# VDAC1 (Voltage-dependent anion-selective channel protein 1) in Gallus gallus

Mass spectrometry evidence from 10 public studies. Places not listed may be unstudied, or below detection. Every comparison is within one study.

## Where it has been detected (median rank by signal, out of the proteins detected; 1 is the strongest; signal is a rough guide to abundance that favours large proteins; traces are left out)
- breast muscle; no. 110 of 1300 (1 study)
- bursa of Fabricius (Gallus gallus with Reticuloendotheliosis virus); no. 630 of 5600 (1 study)
- brain; no. 720 of 6300 (1 study)
- liver; no. 640 of 3300 (2 studies, 440 to 850)
- embryonic fibroblasts; no. 1100 of 2300 (1 study)
- chondrogenic micromass culture; no. 2100 of 5900 (1 study)
- midbrain; no. 3100 of 5800 (1 study)

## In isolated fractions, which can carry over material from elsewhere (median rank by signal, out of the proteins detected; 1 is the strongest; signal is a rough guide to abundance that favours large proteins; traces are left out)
- pectoralis major muscle, sarcoplasmic reticulum; no. 41 of 1700 (1 study)

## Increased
- chondrogenic micromass cultures from chicken embryonic limb bud chondroprogenitor cells; day 15 vs day 1 of chondrogenic culture: 6.8-fold (n=3)
- chondrogenic micromass cultures from chicken embryonic limb bud chondroprogenitor cells; day 6 vs day 1 of chondrogenic culture: 4.5-fold (n=3)

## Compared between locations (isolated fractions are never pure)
- Gallus gallus embryo cells; migrasomes (trypsin) vs cell body: 1.6-fold higher (n=2)